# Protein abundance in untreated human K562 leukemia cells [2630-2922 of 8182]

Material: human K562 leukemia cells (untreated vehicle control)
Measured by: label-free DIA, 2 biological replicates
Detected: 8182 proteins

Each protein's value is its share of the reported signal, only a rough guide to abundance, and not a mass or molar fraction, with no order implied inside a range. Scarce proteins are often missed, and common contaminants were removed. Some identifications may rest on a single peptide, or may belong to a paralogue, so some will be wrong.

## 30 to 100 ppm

| Symbol | Protein |
| --- | --- |
| AAGAB | Alpha- and gamma-adaptin-binding protein p34 |
| AAMP | Angio-associated migratory cell protein |
| ACAA2 | 3-ketoacyl-CoA thiolase, mitochondrial |
| ACP2 | Lysosomal acid phosphatase |
| ACSM3 | Acyl-coenzyme A synthetase ACSM3, mitochondrial |
| ADPGK | ADP-dependent glucokinase |
| ADPRS | ADP-ribosylhydrolase ARH3 |
| AKAP1 | A-kinase anchor protein 1, mitochondrial |
| ALDH2 | Aldehyde dehydrogenase, mitochondrial |
| AMOTL1 | Angiomotin-like protein 1 |
| ANKRD52 | Serine/threonine-protein phosphatase 6 regulatory ankyrin repeat subunit C |
| APAF1 | Apoptotic protease-activating factor 1 |
| APOBEC3C | DNA dC->dU-editing enzyme APOBEC-3C |
| APOE | Apolipoprotein E |
| ARB2A | Cotranscriptional regulator ARB2A |
| ARFGAP1 | ADP-ribosylation factor GTPase-activating protein 1 |
| ARFIP1 | Arfaptin-1 |
| ARGLU1 | Arginine and glutamate-rich protein 1 |
| ARHGAP6 | Rho GTPase-activating protein 6 |
| ARL2 | ADP-ribosylation factor-like protein 2 |
| ARMT1 | Damage-control phosphatase ARMT1 |
| ASF1A | Histone chaperone ASF1A |
| ASH2L | Set1/Ash2 histone methyltransferase complex subunit ASH2 |
| ASL | Argininosuccinate lyase |
| ATG9A | Autophagy-related protein 9A |
| ATL2 | Atlastin-2 |
| ATP6V0A2 | V-type proton ATPase 116 kDa subunit a 2 |
| ATP7A | Copper-transporting ATPase 1 |
| ATPSCKMT | ATP synthase subunit C lysine N-methyltransferase |
| AUH | Methylglutaconyl-CoA hydratase, mitochondrial |
| AURKA | Aurora kinase A |
| BAG3 | BAG family molecular chaperone regulator 3 |
| BANP | Protein BANP |
| BAZ1B | Tyrosine-protein kinase BAZ1B |
| BICD1 | Protein bicaudal D homolog 1 |
| BPTF | Nucleosome-remodeling factor subunit BPTF |
| BRPF3 | Bromodomain and PHD finger-containing protein 3 |
| BTBD8 | BTB/POZ domain-containing protein 8 |
| C4BPA | C4b-binding protein alpha chain |
| CA3 | Carbonic anhydrase 3 |
| CAB39 | Calcium-binding protein 39 |
| CACTIN | Splicing factor Cactin |
| CBFA2T3 | Protein CBFA2T3 |
| CCDC50 | Coiled-coil domain-containing protein 50 |
| CCDC9 | Coiled-coil domain-containing protein 9 |
| CD320 | CD320 antigen |
| CDK12 | Cyclin-dependent kinase 12 |
| CDK5RAP3 | CDK5 regulatory subunit-associated protein 3 |
| CDYL | Chromodomain Y-like protein |
| CEMIP2 | Cell surface hyaluronidase CEMIP2 |
| CEP192 | Centrosomal protein of 192 kDa |
| CEP55 | Centrosomal protein of 55 kDa |
| CERT1 | Ceramide transfer protein |
| CHAF1B | Chromatin assembly factor 1 subunit B |
| CHAMP1 | Chromosome alignment-maintaining phosphoprotein 1 |
| CHCHD6 | MICOS complex subunit MIC25 |
| CIAO3 | Cytosolic iron-sulfur assembly component 3 |
| COG7 | Conserved oligomeric Golgi complex subunit 7 |
| COQ8A | Atypical kinase COQ8A, mitochondrial |
| CPS1 | Carbamoyl-phosphate synthase [ammonia], mitochondrial |
| CRYBG3 | Very large A-kinase anchor protein |
| CTNNB1 | Catenin beta-1 |
| CTSL | Procathepsin L |
| CUL7 | Cullin-7 |
| CWC15 | Spliceosome-associated protein CWC15 homolog |
| CWC27 | Spliceosome-associated protein CWC27 homolog |
| DBI | Acyl-CoA-binding protein |
| DBT | Lipoamide acyltransferase component of branched-chain alpha-keto acid dehydrogenase complex, mitochondrial |
| DCAF6 | DDB1- and CUL4-associated factor 6 |
| DCAF7 | DDB1- and CUL4-associated factor 7 |
| DCP1A | mRNA-decapping enzyme 1A |
| DCTN2 | Dynactin subunit 2 |
| DCTN5 | Dynactin subunit 5 |
| DDHD1 | Phospholipase DDHD1 |
| DHX29 | ATP-dependent RNA helicase DHX29 |
| DIS3 | Exosome complex exonuclease RRP44 |
| DIS3L2 | DIS3-like exonuclease 2 |
| DROSHA | Ribonuclease 3 |
| DUS3L | tRNA-dihydrouridine(47) synthase [NAD(P)(+)]-like |
| DYNC2LI1 | Cytoplasmic dynein 2 light intermediate chain 1 |
| EDF1 | Endothelial differentiation-related factor 1 |
| EED | Polycomb protein EED |
| EFHD2 | EF-hand domain-containing protein D2 |
| EHBP1L1 | EH domain-binding protein 1-like protein 1 |
| EIPR1 | EARP and GARP complex-interacting protein 1 |
| EMC10 | ER membrane protein complex subunit 10 |
| EMC2 | ER membrane protein complex subunit 2 |
| ENO2 | Gamma-enolase |
| ERAL1 | GTPase Era, mitochondrial |
| ERH | Enhancer of rudimentary homolog |
| ERLIN1 | Erlin-1 |
| ESCO1 | N-acetyltransferase ESCO1 |
| ESS2 | Splicing factor ESS-2 homolog |
| ESYT2 | Extended synaptotagmin-2 |
| ETFB | Electron transfer flavoprotein subunit beta |
| F11R | Junctional adhesion molecule A |
| FABP5 | Fatty acid-binding protein 5 |
| FAM177A1 | Protein FAM177A1 |
| FCHO1 | F-BAR domain only protein 1 |
| FER | Tyrosine-protein kinase Fer |
| FHIP2A | FHF complex subunit HOOK interacting protein 2A |
| FNBP4 | Formin-binding protein 4 |
| FTO | Alpha-ketoglutarate-dependent dioxygenase FTO |
| FXN | Frataxin, mitochondrial |
| FYTTD1 | UAP56-interacting factor |
| GABARAPL1 | Gamma-aminobutyric acid receptor-associated protein-like 1 |
| GDE1 | Glycerophosphodiester phosphodiesterase 1 |
| GGA2 | ADP-ribosylation factor-binding protein GGA2 |
| GGNBP2 | Gametogenetin-binding protein 2 |
| GLG1 | Golgi apparatus protein 1 |
| GORASP2 | Golgi reassembly-stacking protein 2 |
| GTF3A | Transcription factor IIIA |
| GTF3C4 | General transcription factor 3C polypeptide 4 |
| GUSB | Beta-glucuronidase |
| HAGH | Hydroxyacylglutathione hydrolase, mitochondrial |
| HAUS6 | HAUS augmin-like complex subunit 6 |
| HAX1 | HCLS1-associated protein X-1 |
| HDHD5 | Haloacid dehalogenase-like hydrolase domain-containing 5 |
| HECTD1 | E3 ubiquitin-protein ligase HECTD1 |
| HMG20B | SWI/SNF-related matrix-associated actin-dependent regulator of chromatin subfamily E member 1-related |
| HOMER1 | Homer protein homolog 1 |
| HP1BP3 | Heterochromatin protein 1-binding protein 3 |
| HRC | Sarcoplasmic reticulum histidine-rich calcium-binding protein |
| HS2ST1 | Heparan sulfate 2-O-sulfotransferase 1 |
| HSD17B10 | 3-hydroxyacyl-CoA dehydrogenase type-2 |
| HSF1 | Heat shock factor protein 1 |
| HSP90AA4P | Putative heat shock protein HSP 90-alpha A4 |
| IDUA | Alpha-L-iduronidase |
| INPP4A | Inositol polyphosphate-4-phosphatase type I A |
| INTS14 | Integrator complex subunit 14 |
| IRGQ | Immunity-related GTPase family Q protein |
| ITGA5 | Integrin alpha-5 |
| ITPR2 | Inositol 1,4,5-trisphosphate-gated calcium channel ITPR2 |
| JMJD6 | Bifunctional arginine demethylase and lysyl-hydroxylase JMJD6 |
| KHDRBS3 | KH domain-containing, RNA-binding, signal transduction-associated protein 3 |
| KNSTRN | Small kinetochore-associated protein |
| LAMA5 | Laminin subunit alpha-5 |
| LAMB2 | Laminin subunit beta-2 |
| LARP4B | La-related protein 4B |
| LEMD2 | LEM domain-containing protein 2 |
| LEO1 | RNA polymerase-associated protein LEO1 |
| LIMD1 | LIM domain-containing protein 1 |
| LRRC57 | Leucine-rich repeat-containing protein 57 |
| LRWD1 | Leucine-rich repeat and WD repeat-containing protein 1 |
| LTN1 | E3 ubiquitin-protein ligase listerin |
| MAP1A | Microtubule-associated protein 1A |
| MAP1B | Microtubule-associated protein 1B |
| MAP1S | Microtubule-associated protein 1S |
| MARF1 | Meiosis regulator and mRNA stability factor 1 |
| MAZ | Myc-associated zinc finger protein |
| MCPH1 | Microcephalin |
| MED14 | Mediator of RNA polymerase II transcription subunit 14 |
| MEN1 | Menin |
| MFGE8 | Lactadherin |
| MKRN1 | E3 ubiquitin-protein ligase makorin-1 |
| MOB4 | MOB-like protein phocein |
| MORC2 | ATPase MORC2 |
| MRPL19 | Large ribosomal subunit protein bL19m |
| MRPL38 | Large ribosomal subunit protein mL38 |
| MRPL40 | Large ribosomal subunit protein mL40 |
| MRPS22 | Small ribosomal subunit protein mS22 |
| MRPS30 | Large ribosomal subunit protein mL65 |
| MRPS31 | Small ribosomal subunit protein mS31 |
| MTRR | Methionine synthase reductase |
| MVD | Diphosphomevalonate decarboxylase |
| MYO1C | Unconventional myosin-Ic |
| NBEAL2 | Neurobeachin-like protein 2 |
| NCAPG | Condensin complex subunit 3 |
| NCAPH2 | Condensin-2 complex subunit H2 |
| NEDD1 | Protein NEDD1 |
| NFKB1 | Nuclear factor NF-kappa-B p105 subunit |
| NFS1 | Cysteine desulfurase |
| NKAP | NF-kappa-B-activating protein |
| NKRF | NF-kappa-B-repressing factor |
| NRF1 | Nuclear respiratory factor 1 |
| NT5DC2 | 5'-nucleotidase domain-containing protein 2 |
| NUDCD3 | NudC domain-containing protein 3 |
| NUDT19 | Acyl-coenzyme A diphosphatase NUDT19 |
| OCRL | Inositol polyphosphate 5-phosphatase OCRL |
| OPA1 | Dynamin-like GTPase OPA1, mitochondrial |
| OPLAH | 5-oxoprolinase |
| PAAF1 | Proteasomal ATPase-associated factor 1 |
| PAF1 | RNA polymerase II-associated factor 1 homolog |
| PDCD4 | Programmed cell death protein 4 |
| PDF | Peptide deformylase, mitochondrial |
| PDHB | Pyruvate dehydrogenase E1 component subunit beta, mitochondrial |
| PEX14 | Peroxisomal membrane protein PEX14 |
| PFKM | ATP-dependent 6-phosphofructokinase, muscle type |
| PGM2L1 | Glucose 1,6-bisphosphate synthase |
| PHIP | PH-interacting protein |
| PIK3C2A | Phosphatidylinositol 4-phosphate 3-kinase C2 domain-containing subunit alpha |
| PLAA | Phospholipase A-2-activating protein |
| PLK1 | Serine/threonine-protein kinase PLK1 |
| PLRG1 | Pleiotropic regulator 1 |
| PMF1 | Polyamine-modulated factor 1 |
| POLG | DNA polymerase subunit gamma-1 |
| POLR1B | DNA-directed RNA polymerase I subunit RPA2 |
| POLR2C | DNA-directed RNA polymerase II subunit RPB3 |
| POLRMT | DNA-directed RNA polymerase, mitochondrial |
| POU2F3 | POU domain, class 2, transcription factor 3 |
| PPAN | Suppressor of SWI4 1 homolog |
| PPP3R1 | Calcineurin subunit B type 1 |
| PPP4R1 | Serine/threonine-protein phosphatase 4 regulatory subunit 1 |
| PREPL | Prolyl endopeptidase-like |
| PRIM1 | DNA primase small subunit |
| PRKAR2B | cAMP-dependent protein kinase type II-beta regulatory subunit |
| PRRC1 | Protein PRRC1 |
| PRRC2B | Protein PRRC2B |
| PSME3 | Proteasome activator complex subunit 3 |
| PTCD1 | Pentatricopeptide repeat-containing protein 1, mitochondrial |
| PTGER3 | Prostaglandin E2 receptor EP3 subtype |
| PTGR2 | Prostaglandin reductase 2 |
| PTPN12 | Tyrosine-protein phosphatase non-receptor type 12 |
| PTPN2 | Tyrosine-protein phosphatase non-receptor type 2 |
| PUM3 | Pumilio homolog 3 |
| PYM1 | Partner of Y14 and mago |
| RAB11B | Ras-related protein Rab-11B |
| RAB27A | Ras-related protein Rab-27A |
| RAB2A | Ras-related protein Rab-2A |
| RAC2 | Ras-related C3 botulinum toxin substrate 2 |
| RBM34 | RNA-binding protein 34 |
| RCN3 | Reticulocalbin-3 |
| RETSAT | All-trans-retinol 13,14-reductase |
| RHAG | Ammonium transporter Rh type A |
| RIMOC1 | RAB7A-interacting MON1-CCZ1 complex subunit 1 |
| RPAP3 | RNA polymerase II-associated protein 3 |
| RPL12 | Large ribosomal subunit protein uL11 |
| RPL13A | Large ribosomal subunit protein uL13 |
| RPRD2 | Regulation of nuclear pre-mRNA domain-containing protein 2 |
| RPS5 | Small ribosomal subunit protein uS7 |
| RPUSD2 | Pseudouridylate synthase RPUSD2 |
| RSBN1 | Lysine-specific demethylase 9 |
| SCAMP3 | Secretory carrier-associated membrane protein 3 |
| SCARB2 | Lysosome membrane protein 2 |
| SDF4 | 45 kDa calcium-binding protein |
| SEC24D | Protein transport protein Sec24D |
| SGO2 | Shugoshin 2 |
| SIL1 | Nucleotide exchange factor SIL1 |
| SKIC2 | Superkiller complex protein 2 |
| SKIL | Ski-like protein |
| SLIRP | SRA stem-loop-interacting RNA-binding protein, mitochondrial |
| SMARCD2 | SWI/SNF-related matrix-associated actin-dependent regulator of chromatin subfamily D member 2 |
| SMNDC1 | Survival of motor neuron-related-splicing factor 30 |
| SNRNP27 | U4/U6.U5 small nuclear ribonucleoprotein 27 kDa protein |
| SPAST | Spastin |
| SPECC1 | Cytospin-B |
| SQSTM1 | Sequestosome-1 |
| SRFBP1 | Serum response factor-binding protein 1 |
| STARD7 | StAR-related lipid transfer protein 7, mitochondrial |
| STAT2 | Signal transducer and activator of transcription 2 |
| SUMF2 | Inactive C-alpha-formylglycine-generating enzyme 2 |
| TAB1 | TGF-beta-activated kinase 1 and MAP3K7-binding protein 1 |
| TASOR | Protein TASOR |
| TBC1D12 | TBC1 domain family member 12 |
| TBC1D15 | TBC1 domain family member 15 |
| TERF2 | Telomeric repeat-binding factor 2 |
| TFAP4 | Transcription factor AP-4 |
| THADA | tRNA (32-2'-O)-methyltransferase regulator THADA |
| THOC6 | THO complex subunit 6 |
| TM9SF2 | Transmembrane 9 superfamily member 2 |
| TMED8 | Protein TMED8 |
| TMF1 | TATA element modulatory factor |
| TMTC3 | Protein O-mannosyl-transferase TMTC3 |
| TP53BP1 | TP53-binding protein 1 |
| TRMT6 | tRNA (adenine(58)-N(1))-methyltransferase non-catalytic subunit TRM6 |
| TSPAN13 | Tetraspanin-13 |
| TWF2 | Twinfilin-2 |
| TXLNA | Alpha-taxilin |
| TXLNG | Gamma-taxilin |
| TXN2 | Thioredoxin, mitochondrial |
| UBR3 | E3 ubiquitin-protein ligase UBR3 |
| UCK2 | Uridine-cytidine kinase 2 |
| UNK | RING finger protein unkempt homolog |
| VPS13A | Intermembrane lipid transfer protein VPS13A |
| VPS39 | Vam6/Vps39-like protein |
| VRK2 | Serine/threonine-protein kinase VRK2 |
| WAPL | Wings apart-like protein homolog |
| WDHD1 | WD repeat and HMG-box DNA-binding protein 1 |
| WDR11 | WD repeat-containing protein 11 |
| WDR7 | WD repeat-containing protein 7 |
| XPNPEP1 | Xaa-Pro aminopeptidase 1 |
| YEATS2 | YEATS domain-containing protein 2 |
| YES1 | Tyrosine-protein kinase Yes |
| YPEL5 | Protein yippee-like 5 |
| YY1 | Transcriptional repressor protein YY1 |
| ZBTB14 | Zinc finger and BTB domain-containing protein 14 |
| ZFR | Zinc finger RNA-binding protein |
| ZFYVE9 | Zinc finger FYVE domain-containing protein 9 |
| ZMAT2 | Zinc finger matrin-type protein 2 |
| ZMIZ2 | Zinc finger MIZ domain-containing protein 2 |
| ZNF318 | Zinc finger protein 318 |
| ZNF346 | Zinc finger protein 346 |
| ZNF691 | Zinc finger protein 691 |